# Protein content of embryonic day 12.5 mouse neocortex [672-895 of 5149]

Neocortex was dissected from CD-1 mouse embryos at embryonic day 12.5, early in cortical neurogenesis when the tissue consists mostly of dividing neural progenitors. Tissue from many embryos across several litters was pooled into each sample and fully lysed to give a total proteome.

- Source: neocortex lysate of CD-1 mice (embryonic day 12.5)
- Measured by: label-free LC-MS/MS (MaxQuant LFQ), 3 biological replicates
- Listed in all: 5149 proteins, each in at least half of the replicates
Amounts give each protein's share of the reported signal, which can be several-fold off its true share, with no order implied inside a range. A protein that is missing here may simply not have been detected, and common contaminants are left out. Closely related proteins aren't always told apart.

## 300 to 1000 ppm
gene,name
Birc6,Dual E2 ubiquitin-conjugating enzyme/E3 ubiquitin-protein ligase BIRC6
Cfl2,Cofilin-2
Lgals1,Galectin-1
Prps1,Ribose-phosphate pyrophosphokinase 1
Rpl23,Large ribosomal subunit protein uL14
Shmt1,"Serine hydroxymethyltransferase, cytosolic"
Vbp1,Prefoldin subunit 3

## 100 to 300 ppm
gene_name,name
Abcf2,ATP-binding cassette sub-family F member 2
Actl6a,Actin-like protein 6A
Actr2,Actin-related protein 2
Add1,Alpha-adducin
Adnp,Activity-dependent neuroprotector homeobox protein
Adsl,Adenylosuccinate lyase
Afg2a,ATPase family gene 2 protein homolog A
Ahsa1,Activator of 90 kDa heat shock protein ATPase homolog 1
Aldh2,"Aldehyde dehydrogenase, mitochondrial"
Anapc1,Anaphase-promoting complex subunit 1
Ap1b1,AP-1 complex subunit beta-1
Ap1g1,AP-1 complex subunit gamma-1
Ap2a2,AP-2 complex subunit alpha-2
Ap2m1,AP-2 complex subunit mu
Apoa4,Apolipoprotein A-IV
Apob,Apolipoprotein B-100
Arid1a,AT-rich interactive domain-containing protein 1A
Arpc2,Actin-related protein 2/3 complex subunit 2
Atp1a1,Sodium/potassium-transporting ATPase subunit alpha-1
Atp6v1b2,"V-type proton ATPase subunit B, brain isoform"
Atrx,Transcriptional regulator ATRX
Banf1,Barrier-to-autointegration factor
Bcat1,"Branched-chain-amino-acid aminotransferase, cytosolic"
Btf3,Transcription factor BTF3
Cab39,Calcium-binding protein 39
Carm1,Histone-arginine methyltransferase CARM1
Cdc5l,Cell division cycle 5-like protein
Cdv3,Protein CDV3
Celf2,CUGBP Elav-like family member 2
Chd8,Chromodomain-helicase-DNA-binding protein 8
Cherp,Calcium homeostasis endoplasmic reticulum protein
Cndp2,Cytosolic non-specific dipeptidase
Copg1,Coatomer subunit gamma-1
Coro1c,Coronin-1C
Cox6b1,Cytochrome c oxidase subunit 6B1
Cpsf6,Cleavage and polyadenylation specificity factor subunit 6
Crabp2,Cellular retinoic acid-binding protein 2
Crkl,Crk-like protein
Crnkl1,Crooked neck-like protein 1
Ctbp1,C-terminal-binding protein 1
Ctnnbl1,Beta-catenin-like protein 1
Ctnnd1,Catenin delta-1
Ctsd,Cathepsin D
Cyb5r3,NADH-cytochrome b5 reductase 3
Dcps,m7GpppX diphosphatase
Ddah1,"N(G),N(G)-dimethylarginine dimethylaminohydrolase 1"
Ddx19a,ATP-dependent RNA helicase DDX19A
Ddx23,Probable ATP-dependent RNA helicase DDX23
Ddx42,ATP-dependent RNA helicase DDX42
Dhfr,Dihydrofolate reductase
Dhrs1,Dehydrogenase/reductase SDR family member 1
Dhx30,ATP-dependent RNA helicase DHX30
Dhx36,ATP-dependent DNA/RNA helicase DHX36
Dnaja1,DnaJ homolog subfamily A member 1
Dnmt3a,DNA (cytosine-5)-methyltransferase 3A
Dnpep,Aspartyl aminopeptidase
Dpysl4,Dihydropyrimidinase-related protein 4
Dync1li1,Cytoplasmic dynein 1 light intermediate chain 1
Dync1li2,Cytoplasmic dynein 1 light intermediate chain 2
Ecpas,Proteasome adapter and scaffold protein ECM29
Eif1,Eukaryotic translation initiation factor 1
Eif1ax,"Eukaryotic translation initiation factor 1A, X-chromosomal"
Eif2a,Eukaryotic translation initiation factor 2A
Eif3d,Eukaryotic translation initiation factor 3 subunit D
Eif3h,Eukaryotic translation initiation factor 3 subunit H
Eif3k,Eukaryotic translation initiation factor 3 subunit K
Eif3m,Eukaryotic translation initiation factor 3 subunit M
Eloc,Elongin-C
Elp2,Elongator complex protein 2
Elp3,Elongator complex protein 3
Esd,S-formylglutathione hydrolase
Etf1,Eukaryotic peptide chain release factor subunit 1
Fam98b,Protein FAM98B
Farsa,Phenylalanine--tRNA ligase alpha subunit
Fh,"Fumarate hydratase, mitochondrial"
Fn1,Fibronectin
Fsd1l,FSD1-like protein
Fto,Alpha-ketoglutarate-dependent dioxygenase FTO
Fubp3,Far upstream element (FUSE) binding protein 3
Galk1,Galactokinase
Glg1,Golgi apparatus protein 1
Gm6793,Heterogeneous nuclear ribonucleoprotein A3
Gnb2,Guanine nucleotide-binding protein G(I)/G(S)/G(T) subunit beta-2
Gnl3,Guanine nucleotide-binding protein-like 3
Golph3,Golgi phosphoprotein 3
Got2,"Aspartate aminotransferase, mitochondrial"
Gpc4,Glypican-4
Grb2,Growth factor receptor-bound protein 2
Gsr,"Glutathione reductase, mitochondrial"
Gsta4,Glutathione S-transferase A4
Hdac2,Histone deacetylase 2
Hnrnph2,Heterogeneous nuclear ribonucleoprotein H2
Hnrnpul1,Heterogeneous nuclear ribonucleoprotein U-like protein 1
Hsd17b10,3-hydroxyacyl-CoA dehydrogenase type-2
Igf2r,Cation-independent mannose-6-phosphate receptor
Impa1,Inositol monophosphatase 1
Ina,Alpha-internexin
Jpt1,Jupiter microtubule associated homolog 1
Jpt2,Jupiter microtubule associated homolog 2
Kdm1a,Lysine-specific histone demethylase 1A
Kif2a,Kinesin-like protein KIF2A
Ktn1,Kinectin 1
Lmnb2,Lamin-B2
Lrpprc,"Leucine-rich PPR motif-containing protein, mitochondrial"
Lrrc47,Leucine-rich repeat-containing protein 47
Lsm8,U6 snRNA-associated Sm-like protein LSm8
Lta4h,Leukotriene A-4 hydrolase
Macroh2a2,Core histone macro-H2A.2
Map1lc3a,Microtubule-associated protein 1 light chain 3 alpha
Metap2,Methionine aminopeptidase 2
Mta1,Metastasis associated 1
Mtrex,Exosome RNA helicase MTR4
Myo1b,Unconventional myosin-Ib
Naa10,N-alpha-acetyltransferase 10
Ncapg,"Non-SMC condensin I complex, subunit G"
Ncbp1,Nuclear cap-binding protein subunit 1
Nolc1,Nucleolar and coiled-body phosphoprotein 1
Nop56,Nucleolar protein 56
Nop58,Nucleolar protein 58
Nova2,RNA-binding protein Nova-2
Nup153,Nuclear pore complex protein Nup153
Nup205,Nucleoporin 205
Nup98,Nuclear pore complex protein Nup98-Nup96
Nxf1,Nuclear RNA export factor 1
Oxct1,"Succinyl-CoA:3-ketoacid coenzyme A transferase 1, mitochondrial"
Pafah1b2,Platelet-activating factor acetylhydrolase IB subunit alpha2
Papss1,Bifunctional 3'-phosphoadenosine 5'-phosphosulfate synthase 1
Pcm1,Pericentriolar material 1 protein
Pcmt1,Protein-L-isoaspartate(D-aspartate) O-methyltransferase
Pdcd4,Programmed cell death protein 4
Pdcd6ip,Programmed cell death 6-interacting protein
Pfdn5,Prefoldin subunit 5
Pfdn6,Prefoldin subunit 6
Pgrmc1,Membrane-associated progesterone receptor component 1
Plaa,Phospholipase A-2-activating protein
Pnn,Pinin
Polr2b,DNA-directed RNA polymerase II subunit RPB2
Ppm1g,Protein phosphatase 1G
Ppp2r5d,Serine/threonine-protein phosphatase 2A 56 kDa regulatory subunit
Prdx4,Peroxiredoxin-4
Prep,Prolyl endopeptidase
Prkcsh,Glucosidase 2 subunit beta
Prpf40a,Pre-mRNA-processing factor 40 homolog A
Prpf6,Pre-mRNA-processing factor 6
Prpsap2,Phosphoribosyl pyrophosphate synthase-associated protein 2
Psmb3,Proteasome subunit beta type-3
Psmb7,Proteasome subunit beta type-7
Psmd14,26S proteasome non-ATPase regulatory subunit 14
Psmd5,26S proteasome non-ATPase regulatory subunit 5
Psmd7,26S proteasome non-ATPase regulatory subunit 7
Psme1,Proteasome activator complex subunit 1
Ptms,Parathymosin
Rab6a,Ras-related protein Rab-6A
Rab7a,Ras-related protein Rab-7a
Rac1,Ras-related C3 botulinum toxin substrate 1
Rbbp7,Histone-binding protein RBBP7
Rcc1,Regulator of chromosome condensation
Rfc4,Replication factor C subunit 4
Rpl18a,Large ribosomal subunit protein eL20
Rpn1,Dolichyl-diphosphooligosaccharide--protein glycosyltransferase subunit 1
Rprd1b,Regulation of nuclear pre-mRNA domain-containing protein 1B
Rps15,Small ribosomal subunit protein uS19
Rps29,Small ribosomal subunit protein uS14
Samhd1,Deoxynucleoside triphosphate triphosphohydrolase SAMHD1
Sap18,Histone deacetylase complex subunit SAP18
Sar1a,Small COPII coat GTPase SAR1A
Sart3,"Spliceosome associated factor 3, U4/U6 recycling protein"
Scp2,Sterol carrier protein 2
Scrn1,Secernin-1
Sdha,"Succinate dehydrogenase [ubiquinone] flavoprotein subunit, mitochondrial"
Sec23a,Protein transport protein Sec23A
Sec31a,Protein transport protein Sec31A
Sephs1,"Selenide, water dikinase 1"
Septin2,Septin-2
Sgta,Small glutamine-rich tetratricopeptide repeat-containing protein alpha
Sh3bgrl,Adapter Sh3bgrl
Slc3a2,Amino acid transporter heavy chain SLC3A2
Smarcc1,SWI/SNF complex subunit SMARCC1
Snrpa1,U2 small nuclear ribonucleoprotein A'
Snrpb2,U2 small nuclear ribonucleoprotein B''
Snw1,SNW domain-containing protein 1
Snx12,Sorting nexin-12
Snx2,Sorting nexin-2
Son,Protein SON
Spr,Sepiapterin reductase
Sptbn2,Spectrin beta chain
Srm,Spermidine synthase
Srp72,Signal recognition particle subunit SRP72
Srrm1,Serine/arginine repetitive matrix protein 1
Srsf10,Serine/arginine-rich splicing factor 10
Srsf9,Serine/arginine-rich splicing factor 9
Stag2,Cohesin subunit SA-2
Stmn2,Stathmin-2
Strbp,Spermatid perinuclear RNA-binding protein
Supt5h,Transcription elongation factor SPT5
Tagln2,Transgelin-2
Tagln3,Transgelin-3
Tbca,Tubulin-specific chaperone A
Tbcb,Tubulin-folding cofactor B
Tbcd,Tubulin-specific chaperone D
Tia1,Cytotoxic granule associated RNA binding protein TIA1
Tpd52l2,Tumor protein D54
U2surp,U2 snRNP-associated SURP motif-containing protein
Ube2m,NEDD8-conjugating enzyme Ubc12
Uchl3/Uchl4,Ubiquitin carboxyl-terminal hydrolase isozyme L3
Uggt1,UDP-glucose:glycoprotein glucosyltransferase 1
Uqcrc1,"Cytochrome b-c1 complex subunit 1, mitochondrial"
Uso1,General vesicular transport factor p115
Usp14,Ubiquitin carboxyl-terminal hydrolase 14
Usp47,Ubiquitin carboxyl-terminal hydrolase 47
Usp7,Ubiquitin carboxyl-terminal hydrolase 7
Vdac1,Non-selective voltage-gated ion channel VDAC1
Wdr77,Methylosome protein WDR77
Wipf2,WAS/WASL-interacting protein family member 2
Xpo7,Exportin-7
Xrn2,5'-3' exoribonuclease 2
Ybx1,Y-box-binding protein 1